BCAM, Basal cell adhesion molecule in Sus scrofa [A0A5G2QRV6]

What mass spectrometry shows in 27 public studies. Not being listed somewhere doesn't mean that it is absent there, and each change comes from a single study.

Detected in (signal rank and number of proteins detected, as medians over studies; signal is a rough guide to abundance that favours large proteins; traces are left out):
* lung | rank 170 of 4600 (1 study)
* lung | rank 220 of 4200 (2 studies, 130 to 300)
* breast | rank 160 of 2200 (1 study)
* lung lower lobe | rank 270 of 3200 (1 study)
* artery | rank 240 of 2100 (1 study)
* lung upper lobe | rank 300 of 2900 (1 study)
* right ventricle | rank 420 of 5000 (1 study)
* fermented sausage (Sus scrofa with Lactococcus lactis) | rank 270 of 1900 (1 study)
* longissimus dorsi muscle | rank 490 of 5100 (1 study)
* left atrium | rank 530 of 5200 (1 study)
* left ventricle | rank 530 of 5000 (1 study)
* glomerulus | rank 300 of 1400 (1 study)
* endometrium | rank 640 of 5100 (1 study)
* right atrium | rank 730 of 5200 (1 study)
* heart | rank 640 of 2400 (1 study)
* pancreas | rank 1100 of 6500 (2 studies, 620 to 1600)
* heart | rank 520 of 1400 (1 study)
* heart left ventricle | rank 690 of 2400 (2 studies, 420 to 970)
* granulosa cells | rank 1000 of 4300 (1 study)
* blood plasma | rank 570 of 1000 (1 study)
* skeletal muscle | rank 1300 of 3000 (1 study)
* anterior pituitary cells | rank 2000 of 6400 (1 study)
* vocal fold | rank 1000 of 1600 (1 study)
* pancreatic ductal organoids | rank 2900 of 8300 (1 study)
* kidney | rank 1900 of 3300 (1 study)
* cerebral cortex | rank 3100 of 4600 (1 study)
* caudate nucleus | rank 3400 of 5100 (1 study)
* liver | rank 3900 of 5600 (1 study)

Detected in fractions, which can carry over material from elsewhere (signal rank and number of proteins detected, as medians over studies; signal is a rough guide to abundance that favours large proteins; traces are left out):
* gastric parietal cells, tubulovesicles | rank 270 of 2400 (1 study)
* gastric parietal cells, stimulation-associated vesicles | rank 410 of 2400 (1 study)
* artery, decellularized extracellular matrix | rank 520 of 2400 (1 study)

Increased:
* 240 days vs 60 days of age — backfat of Ningxiang barrow pigs — 1.6x (n=3)
* 360 days vs 60 days of age — backfat of Ningxiang barrow pigs — 1.5x (n=3)